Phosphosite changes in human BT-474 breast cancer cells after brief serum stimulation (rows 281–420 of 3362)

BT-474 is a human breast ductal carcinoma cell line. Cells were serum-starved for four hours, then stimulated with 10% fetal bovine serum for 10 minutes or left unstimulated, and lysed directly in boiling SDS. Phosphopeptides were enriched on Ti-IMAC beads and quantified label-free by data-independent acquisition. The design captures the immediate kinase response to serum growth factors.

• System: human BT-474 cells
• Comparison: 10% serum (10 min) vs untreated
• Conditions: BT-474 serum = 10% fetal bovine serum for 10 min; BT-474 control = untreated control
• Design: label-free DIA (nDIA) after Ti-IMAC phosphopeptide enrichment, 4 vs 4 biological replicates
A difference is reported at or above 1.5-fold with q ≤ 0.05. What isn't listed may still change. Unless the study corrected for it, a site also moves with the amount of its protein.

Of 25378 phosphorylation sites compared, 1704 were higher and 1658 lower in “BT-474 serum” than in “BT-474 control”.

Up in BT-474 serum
MISP S471 (Mitotic interactor and substrate of PLK1) [Q8IVT2]: 35x, 4/4 agree, q=0.01; RGPD4 S919 (RanBP2-like and GRIP domain-containing protein 4) [Q7Z3J3]: 34x, 4/4 agree, q=0.001; RBM33 S739 (RNA-binding protein 33) [Q96EV2]: 34x, 4/4 agree, q=0.005; EPS15L1 S241 (Epidermal growth factor receptor substrate 15-like 1) [Q9UBC2]: 34x, 4/4 agree, q=0.03; CTAGE1 S491 (cTAGE family member 2) [Q96RT6]: 34x, 4/4 agree, q=0.01; FRS2 S503 (Fibroblast growth factor receptor substrate 2) [Q8WU20]: 34x, 4/4 agree, q=0.03; PRKD1 S219 (Serine/threonine-protein kinase D1) [Q15139]: 33x, 4/4 agree, q=0.001; DLGAP5 S332 (Disks large-associated protein 5) [Q15398]: 33x, 4/4 agree, q=0.005; PSEN1 S366 (Presenilin-1) [P49768]: 33x, 4/4 agree, q=0.01; GTF2IRD2 S516 (General transcription factor II-I repeat domain-containing protein 2A) [Q86UP8]: 32x, 4/4 agree, q=0.03; KMT2C S3521 (Histone-lysine N-methyltransferase 2C) [Q8NEZ4]: 32x, 4/4 agree, q=0.03; SLC38A3 S54 (Sodium-coupled neutral amino acid transporter 3) [Q99624]: 32x, 4/4 agree, q=0.0002; TET3 Y1438 (Methylcytosine dioxygenase TET3) [O43151]: 32x, 4/4 agree, q=0.004; L3MBTL3 S75 (Lethal(3)malignant brain tumor-like protein 3) [Q96JM7]: 32x, 4/4 agree, q=0.007; NR2C1 S215 (Nuclear receptor subfamily 2 group C member 1) [P13056]: 32x, 4/4 agree, q=0.03; SYNE2 Y6487 (Nesprin-2) [Q8WXH0]: 32x, 4/4 agree, q=0.002; RBL2 S1110 (Retinoblastoma-like protein 2) [Q08999]: 32x, 4/4 agree, q=0.002; WEE1 S127 (Wee1-like protein kinase) [P30291]: 31x, 4/4 agree, q=9e-05; TP53BP2 S354 (Apoptosis-stimulating of p53 protein 2) [Q13625]: 31x, 4/4 agree, q=0.03; FUBP1 T326 (Far upstream element-binding protein 1) [Q96AE4]: 30x, 4/4 agree, q=0.02; RBM27 S914 (RNA-binding protein 27) [Q9P2N5]: 30x, 4/4 agree, q=0.04.
BCAS3 S823 (BCAS3 microtubule associated cell migration factor) [Q9H6U6]: 30x, 4/4 agree, q=0.003; CUL4B Y413 (Cullin-4B) [Q13620]: 30x, 4/4 agree, q=5e-05; MDN1 T5123 (Midasin) [Q9NU22]: 30x, 4/4 agree, q=0.003; PRR11 T165 (Proline-rich protein 11) [Q96HE9]: 30x, 4/4 agree, q=0.004; PFKM S667 (ATP-dependent 6-phosphofructokinase, muscle type) [P08237]: 30x, 4/4 agree, q=0.005; TOR1AIP1 S154 (Torsin-1A-interacting protein 1) [Q5JTV8]: 30x, 4/4 agree, q=0.002; RPS6KA1 S732 (Ribosomal protein S6 kinase alpha-1) [Q15418]: 29x, 4/4 agree, q=0.02; SRRM2 S1444 (Serine/arginine repetitive matrix protein 2) [Q9UQ35]: 29x, 4/4 agree, q=0.001; CAMSAP3 S585 (Calmodulin-regulated spectrin-associated protein 3) [Q9P1Y5]: 28x, 4/4 agree, q=0.04; SIK3 S225 (Serine/threonine-protein kinase SIK3) [Q9Y2K2]: 28x, 4/4 agree, q=0.03; UTP25 S10 (U3 small nucleolar RNA-associated protein 25 homolog) [Q68CQ4]: 28x, 4/4 agree, q=0.008; LRRC41 S326 (Leucine-rich repeat-containing protein 41) [Q15345]: 28x, 4/4 agree, q=0.003; DNAJC30 S137 (DnaJ homolog subfamily C member 30, mitochondrial) [Q96LL9]: 28x, 4/4 agree, q=3e-05; SEPHS2 S109 (Selenide, water dikinase 2) [Q99611]: 27x, 4/4 agree, q=0.005; INCENP S914 (Inner centromere protein) [Q9NQS7]: 26x, 4/4 agree, q=0.02; RPS6KA1 T359 (Ribosomal protein S6 kinase alpha-1) [Q15418]: 26x, 4/4 agree, q=0.0002; SH3RF1 S692 (E3 ubiquitin-protein ligase SH3RF1) [Q7Z6J0]: 25x, 4/4 agree, q=0.05; SAMD4B S271 (Protein Smaug homolog 2) [Q5PRF9]: 25x, 4/4 agree, q=0.03; PBRM1 S303 (Protein polybromo-1) [Q86U86]: 25x, 4/4 agree, q=0.004; TMX2 T286 (Thioredoxin-related transmembrane protein 2) [Q9Y320]: 25x, 4/4 agree, q=0.009; CCT4 S202 (T-complex protein 1 subunit delta) [P50991]: 25x, 4/4 agree, q=0.007.
NIPBL S255 (Nipped-B-like protein) [Q6KC79]: 24x, 4/4 agree, q=0.004; ACIN1 S216 (Apoptotic chromatin condensation inducer in the nucleus) [Q9UKV3]: 24x, 4/4 agree, q=0.002; BDP1 S100 (Transcription factor TFIIIB component B'' homolog) [A6H8Y1]: 24x, 4/4 agree, q=3e-05; ZBTB5 S208 (Zinc finger and BTB domain-containing protein 5) [O15062]: 23x, 4/4 agree, q=0.003; CDCA5 S154 (Sororin) [Q96FF9]: 23x, 4/4 agree, q=0.0002; OTUD3 S43 (OTU domain-containing protein 3) [Q5T2D3]: 23x, 4/4 agree, q=0.02; IPO4 S1081 (Importin-4) [Q8TEX9]: 23x, 4/4 agree, q=0.04; ARHGAP27 S456 (Rho GTPase-activating protein 27) [Q6ZUM4]: 23x, 4/4 agree, q=0.003; NCAPD3 S520 (Condensin-2 complex subunit D3) [P42695]: 23x, 4/4 agree, q=0.03; PRAG1 S827 (Inactive tyrosine-protein kinase PRAG1) [Q86YV5]: 23x, 4/4 agree, q=0.0001; GGA2 S177 (ADP-ribosylation factor-binding protein GGA2) [Q9UJY4]: 23x, 4/4 agree, q=0.001; SFR1 S61 (Swi5-dependent recombination DNA repair protein 1 homolog) [Q86XK3]: 23x, 4/4 agree, q=0.02; IRS2 S679 (Insulin receptor substrate 2) [Q9Y4H2]: 23x, 4/4 agree, q=0.008; ARID4B S666 (AT-rich interactive domain-containing protein 4B) [Q4LE39]: 23x, 4/4 agree, q=3e-05; FRS2 T135 (Fibroblast growth factor receptor substrate 2) [Q8WU20]: 22x, 4/4 agree, q=0.003; CIT S140 (Citron Rho-interacting kinase) [O14578]: 22x, 4/4 agree, q=0.04; LIMCH1 S750 (LIM and calponin homology domains-containing protein 1) [Q9UPQ0]: 22x, 4/4 agree, q=0.05; RBM15B S230 (Putative RNA-binding protein 15B) [Q8NDT2]: 22x, 4/4 agree, q=8e-05; SNX2 T104 (Sorting nexin-2) [O60749]: 22x, 4/4 agree, q=0.007; CDT1 S73 (DNA replication factor Cdt1) [Q9H211]: 22x, 4/4 agree, q=3e-05; SMIM1 S27 (Small integral membrane protein 1) [B2RUZ4]: 22x, 4/4 agree, q=0.04.
USP8 T379 (Ubiquitin carboxyl-terminal hydrolase 8) [P40818]: 22x, 4/4 agree, q=0.04; MED1 S1027 (Mediator of RNA polymerase II transcription subunit 1) [Q15648]: 21x, 4/4 agree, q=0.05; BRPF1 S77 (Peregrin) [P55201]: 21x, 4/4 agree, q=0.007; NAV1 S541 (Neuron navigator 1) [Q8NEY1]: 21x, 4/4 agree, q=0.004; INTS7 S338 (Integrator complex subunit 7) [Q9NVH2]: 21x, 4/4 agree, q=0.05; SEC16A S561 (Protein transport protein Sec16A) [O15027]: 20x, 4/4 agree, q=0.04; DYNC1LI1 T513 (Cytoplasmic dynein 1 light intermediate chain 1) [Q9Y6G9]: 20x, 4/4 agree, q=0.04.

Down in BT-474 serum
INF2 S1149 (Inverted formin-2) [Q27J81]: 25x, 4/4 agree, q=0.03; VPS13B T1262 (Intermembrane lipid transfer protein VPS13B) [Q7Z7G8]: 24x, 4/4 agree, q=0.0006; SCYL2 T810 (SCY1-like protein 2) [Q6P3W7]: 24x, 4/4 agree, q=0.05; GLI4 S89 (Zinc finger protein GLI4) [P10075]: 24x, 4/4 agree, q=0.04; EPRS1 T1121 (Bifunctional glutamate/proline--tRNA ligase) [P07814]: 24x, 4/4 agree, q=0.003; TLK2 S110 (Serine/threonine-protein kinase tousled-like 2) [Q86UE8]: 23x, 4/4 agree, q=0.01; FNIP1 S261 (Folliculin-interacting protein 1) [Q8TF40]: 23x, 4/4 agree, q=0.0002; PRRC2C S2686 (Protein PRRC2C) [Q9Y520]: 23x, 4/4 agree, q=0.04; AHNAK S18 (Neuroblast differentiation-associated protein AHNAK) [Q09666]: 23x, 4/4 agree, q=0.05; HIVEP1 S918 (Zinc finger protein 40) [P15822]: 23x, 4/4 agree, q=0.0003; ARHGEF5 S917 (Rho guanine nucleotide exchange factor 5) [Q12774]: 23x, 4/4 agree, q=0.01; RGL3 S555 (Ral guanine nucleotide dissociation stimulator-like 3) [Q3MIN7]: 23x, 4/4 agree, q=0.002; MCTP2 S49 (Multiple C2 and transmembrane domain-containing protein 2) [Q6DN12]: 23x, 4/4 agree, q=0.02; MUC1 Y1229 (Mucin-1) [P15941]: 23x, 4/4 agree, q=0.003; EPN3 S169 (Epsin-3) [Q9H201]: 22x, 4/4 agree, q=0.004.
TMSB10 T34 (Thymosin beta-10) [P63313]: 22x, 4/4 agree, q=0.001; SZT2 S3231 (KICSTOR complex protein SZT2) [Q5T011]: 22x, 4/4 agree, q=0.0009; PHF2 S1059 (Lysine-specific demethylase PHF2) [O75151]: 22x, 4/4 agree, q=0.002; CARD14 S475 (Caspase recruitment domain-containing protein 14) [Q9BXL6]: 22x, 4/4 agree, q=0.02; OGDH Y968 (2-oxoglutarate dehydrogenase complex component E1) [Q02218]: 22x, 4/4 agree, q=0.003; NEK1 S436 (Serine/threonine-protein kinase Nek1) [Q96PY6]: 22x, 4/4 agree, q=0.001; ZNF629 S52 (Zinc finger protein 629) [Q9UEG4]: 21x, 4/4 agree, q=0.04; PRPF6 Y214 (Pre-mRNA-processing factor 6) [O94906]: 21x, 4/4 agree, q=0.04; MAP4 T925 (Microtubule-associated protein 4) [P27816]: 21x, 4/4 agree, q=0.02; NHERF1 S317 (Na(+)/H(+) exchange regulatory cofactor NHE-RF1) [O14745]: 21x, 4/4 agree, q=0.04; RIPK4 S438 (Receptor-interacting serine/threonine-protein kinase 4) [P57078]: 20x, 4/4 agree, q=0.02; PLEKHA3 Y243 (Pleckstrin homology domain-containing family A member 3) [Q9HB20]: 20x, 4/4 agree, q=0.04; ADAM15 S762 (Disintegrin and metalloproteinase domain-containing protein 15) [Q13444]: 20x, 4/4 agree, q=0.003; SPINDOC S55 (Spindlin interactor and repressor of chromatin-binding protein) [Q9BUA3]: 20x, 4/4 agree, q=0.02; DNMBP S684 (Dynamin-binding protein) [Q6XZF7]: 20x, 4/4 agree, q=0.01.
CHAF1A T722 (Chromatin assembly factor 1 subunit A) [Q13111]: 20x, 4/4 agree, q=0.04; LIMA1 S596 (LIM domain and actin-binding protein 1) [Q9UHB6]: 20x, 4/4 agree, q=0.002; DENND4C S1623 (DENN domain-containing protein 4C) [Q5VZ89]: 19x, 4/4 agree, q=0.01; TMPO S18 (Lamina-associated polypeptide 2, isoform alpha) [P42166]: 19x, 4/4 agree, q=0.05; DENND4C S1061 (DENN domain-containing protein 4C) [Q5VZ89]: 19x, 4/4 agree, q=0.01; C1orf226 S235 (Uncharacterized protein C1orf226) [A1L170]: 19x, 4/4 agree, q=0.02; NAA80 S8 (N-alpha-acetyltransferase 80) [Q93015]: 19x, 4/4 agree, q=0.05; MAST4 S1292 (Microtubule-associated serine/threonine-protein kinase 4) [O15021]: 19x, 4/4 agree, q=0.004; DNM2 S302 (Dynamin-2) [P50570]: 19x, 4/4 agree, q=0.01; ARHGEF26 S329 (Rho guanine nucleotide exchange factor 26) [Q96DR7]: 19x, 4/4 agree, q=0.05; HSPD1 S232 (60 kDa heat shock protein, mitochondrial) [P10809]: 19x, 4/4 agree, q=0.006; TRAPPC12 S184 (Trafficking protein particle complex subunit 12) [Q8WVT3]: 19x, 4/4 agree, q=0.004; GAPDH T154 (Glyceraldehyde-3-phosphate dehydrogenase) [P04406]: 18x, 4/4 agree, q=0.002; ANKRD50 S1165 (Ankyrin repeat domain-containing protein 50) [Q9ULJ7]: 18x, 4/4 agree, q=0.04; TSC1 S673 (Hamartin) [Q92574]: 18x, 4/4 agree, q=0.01.
CUEDC1 S345 (CUE domain-containing protein 1) [Q9NWM3]: 18x, 4/4 agree, q=0.003; CDC42EP4 S105 (Cdc42 effector protein 4) [Q9H3Q1]: 18x, 4/4 agree, q=0.01; SZT2 S2959 (KICSTOR complex protein SZT2) [Q5T011]: 18x, 4/4 agree, q=0.04; SYNE2 T6485 (Nesprin-2) [Q8WXH0]: 18x, 4/4 agree, q=0.004; ARAP2 S1632 (Arf-GAP with Rho-GAP domain, ANK repeat and PH domain-containing protein 2) [Q8WZ64]: 18x, 4/4 agree, q=0.005; CIC S2318 (Protein capicua homolog) [Q96RK0]: 17x, 4/4 agree, q=0.008; CEP170B S1057 (Centrosomal protein of 170 kDa protein B) [Q9Y4F5]: 17x, 4/4 agree, q=0.001; CFDP1 S250 (Craniofacial development protein 1) [Q9UEE9]: 17x, 4/4 agree, q=0.04; BCAS1 S386 (Breast carcinoma-amplified sequence 1) [O75363]: 17x, 4/4 agree, q=0.001; NHSL1 S1472 (NHS-like protein 1) [Q5SYE7]: 17x, 4/4 agree, q=0.04; H1-5 T9 (Histone H1.5) [P16401]: 17x, 4/4 agree, q=0.005; ATF7IP T118 (Activating transcription factor 7-interacting protein 1) [Q6VMQ6]: 17x, 4/4 agree, q=0.04; HSPA5 T139 (Endoplasmic reticulum chaperone BiP) [P11021]: 17x, 4/4 agree, q=0.03; CSRP1 S81 (Cysteine and glycine-rich protein 1) [P21291]: 16x, 4/4 agree, q=0.04; BDP1 S1403 (Transcription factor TFIIIB component B'' homolog) [A6H8Y1]: 16x, 4/4 agree, q=0.0009.
ARFGAP3 S455 (ADP-ribosylation factor GTPase-activating protein 3) [Q9NP61]: 16x, 4/4 agree, q=0.03; MORC4 T621 (MORC family CW-type zinc finger protein 4) [Q8TE76]: 16x, 4/4 agree, q=0.01; RBM17 S266 (Splicing factor 45) [Q96I25]: 16x, 4/4 agree, q=0.007; PBRM1 S509 (Protein polybromo-1) [Q86U86]: 16x, 4/4 agree, q=0.03; TICAM1 S212 (TIR domain-containing adapter molecule 1) [Q8IUC6]: 15x, 4/4 agree, q=0.05; PDAP1 S19 (28 kDa heat- and acid-stable phosphoprotein) [Q13442]: 15x, 4/4 agree, q=0.03; SPEN T1619 (Msx2-interacting protein) [Q96T58]: 15x, 4/4 agree, q=0.03; SMAD3 T8 (Mothers against decapentaplegic homolog 3) [P84022]: 15x, 4/4 agree, q=0.05; INCENP T807 (Inner centromere protein) [Q9NQS7]: 15x, 4/4 agree, q=0.004; NSD1 S935 (Histone-lysine N-methyltransferase, H3 lysine-36 specific) [Q96L73]: 15x, 4/4 agree, q=0.01.